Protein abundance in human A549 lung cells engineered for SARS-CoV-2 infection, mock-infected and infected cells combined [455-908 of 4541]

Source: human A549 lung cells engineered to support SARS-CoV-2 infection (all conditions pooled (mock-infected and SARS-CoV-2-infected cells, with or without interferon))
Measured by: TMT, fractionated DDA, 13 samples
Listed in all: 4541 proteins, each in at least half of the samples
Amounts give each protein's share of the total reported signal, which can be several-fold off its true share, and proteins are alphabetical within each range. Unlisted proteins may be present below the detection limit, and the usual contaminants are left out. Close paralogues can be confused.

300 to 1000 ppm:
ABCF1
ACAA2
ACADVL
ACAT1
ACO1
ACO2
ACP1
ACTR2
ADH5
ADRM1
ADSS2
AGPS
AHSA1
AIFM1
AK2
AKR1A1
ALCAM
ALDH3A2
ALDH7A1
ALDH9A1
ALDOC
ALYREF
ANP32A
ANP32E
ANXA6
API5
APMAP
ARPC5
ATP1A1
ATP5F1C
ATP5PD
ATP5PO
ATXN2L
B4DLN1 – Mitochondrial dicarboxylate carrier
BANF1
BAZ1B
BLVRA
BUB3
CAPN1
CAPRIN1
CAPZA2
CBX1
CBX3
CCAR2
CD2AP
CD44
CDC37
CDC42
CHD4
CIAPIN1
CNDP2
CNN2
CNN3
COPB2
COPG1
COX5A
COX5B
CPNE3
CRYZ
CS
CSDE1
CSTB
CTNND1
CTPS1
CTSD
DAZAP1
DBI
DBN1
DDX18
DDX23
DDX24
DDX42
DDX6
DEK
DHX15
DIAPH1
DKC1
DNAJB1
DNM1
DNM1L
DPP3
ECHS1
EFHD2
EGFR
EHD2
EIF1AX/EIF1AY
EIF2S2
EIF3C/EIF3CL
EIF3G
EIF3H
EIF3M
EIF4B
EIF5
EIF5B
EIF6
EML4
EPB41L1
EPB41L2
ERH
ERO1A
ERP29
ESD
ETFB
ETHE1
FAM120A
FBL
FDXR
FEN1
FLII
FTSJ3
FUBP1
GCLC
GLRX3
GLS
GNB2
GNL3
GOLGB1
GOT1
GRHPR
GSS
GSTO1
GTF2I
H1-0
H1-5
H2AX/H2AC1
HARS1
HCFC1
HGS
HINT1
HMGB3
HMGCS1
HNRNPA0
HNRNPDL
HP1BP3
HPRT1
HSD17B10
HSD17B4
HSPE1
IARS1
IARS2
IDE
IDH3A
IGF2BP3
IL18
ILF2
INF2
ITGAV
ITGB4
ITPA
JUP
KARS1
KPNA2
KYNU
LAP3
LARP1
LETM1
LMO7
LONP1
LPP
LRRFIP1
LUC7L2
MANF
MCM5
MCM6
MCTS1/MCTS2
MISP
MPRIP
MSH6
MTPN
MTREX
MYBBP1A
NAA50
NAMPT
NAP1L4
NASP
NFKB2
NIBAN2
NLN
NMT1
NOLC1
NOP56
NOP58
NSF
NUCB1
NUDT5
OLA1
OTUB1
PABPC4
PAFAH1B1
PAK2
PAPSS2
PCMT1
PDAP1
PDCD11
PDCD5
PDHB
PGM1
PHGDH
PITRM1
PLOD2
PNP
PON2
PPM1G
PPP1CA
PPP2CA
PRDX3
PRKCSH
PRMT1
PRPF19
PRPF6
PRRC2C
PSAT1
PSIP1
PSMA2
PSMA4
PSMB1
PSMD11
PSMD4
PSME2
PSME3
PTGR1
PTMA
PTPN11
PTRH2
QARS1
RAB5C
RAB7A
RAC1/RAC3/RAC2
RAD23B
RAD50
RAI14
RALY
RAP1B/RAP1BL/RAP1A
RBM14
RBM28
RBM39
RCC2
RCN2
RECQL
RHOA
RNF213
RNPEP
ROCK2
RPA1
RPL11
RPL14
RPL15
RPL19
RPL22
RPL27A
RPL28
RPL30
RPL35
RPL38
RPS14
RPS15
RPS15A
RPS16
RPS20
RPS25
RPS5
RRS1
S100A11
S100A4
SAFB
SBDS
SCFD1
SDHA
SF3A1
SF3A3
SF3B1
SF3B3
SFXN1
SHTN1
SKP1
SLC25A13
SLC25A3
SLC25A6
SLK
SMARCA5
SMARCC2
SMC3
SMC4
SNRNP70
SNRPD2
SNX1
SNX5
SNX6
SOD1
SPAG9
SQSTM1
SRP68
SRRM2
SRRT
SRSF1
SSBP1
SSRP1
STAT1
STAU1
STMN1
STOML2
SUB1
SUCLG2
TBCA
TBCB
TCEA1
TFRC
TNFAIP2
TNKS1BP1
TNPO1
TOMM70
TOP1
TP53I3
TPD52L2
TPM1
TRAP1
TRIM16
TRIM25
TRMT10C
TUBA4A
TUBB8
TWF2
TXNDC5
TXNL1
U2AF2
UACA
UBAP2L
UBE2L3/UBE2L5
UBE2N
UGGT1
UPF1
UQCRB
UQCRFS1/UQCRFS1P1
USO1
USP14
VAPA
VARS1
VASP
VAT1
VBP1
VPS35
WARS1
XRN2
YWHAB
YWHAH
ZFR
ZYX

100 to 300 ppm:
ABCF2
ACAT2
ACOT9
AK3
ANXA7
AP2A2
ARHGEF1
ARPC1B
BAG3
BAIAP2L1
CAPG
CAPNS1
CCDC6
CDC5L
CDK1
CFL2
CLPX
CLTA
CLUH
CMPK1
CNTN1
COMT
COPS4
COX4I1
CPSF6
CSE1L
DDB1
DDT/DDTL
DDX19B
DLAT
DSG2
DTYMK
EIF3E
EIF4H
ELAC2
ELAVL1
EWSR1
FAM114A1
FARSB
GALNT2
GOLGA4
GRPEL1
GSN
GSTK1
GTPBP4
H1-4
HMGB2
HNRNPH3
HSP90AB2P
IPO7
KIF23
LACTB2
MRPL15
MYG1
NAA15
NAPA
NEDD8
NIPSNAP1
OSBP
PAWR
PLS1
POR
PPP1R12A
PRDX4
PRPF4
PRPSAP2
PSMD2
PSMD6
PSMD7
RAB14
RBBP7
RBM25
RPL18
RPL26/RPL26L1
RPL27
RPL31
RPL34
RPL35A
RPLP1
RPS18
SART1
SART3
SCP2
SDHB
SEC31A
SF1
SGTA
SH3BGRL
SNRPA1
SNRPC
SRI
SRP14
SRP54
SRSF7
TGFBI
THRAP3
TMED9
TSFM
TUBB6
UBE2M
UBQLN1
UNC45A
VAPB
XPNPEP1
XPO1
ZC3HAV1
ZNF185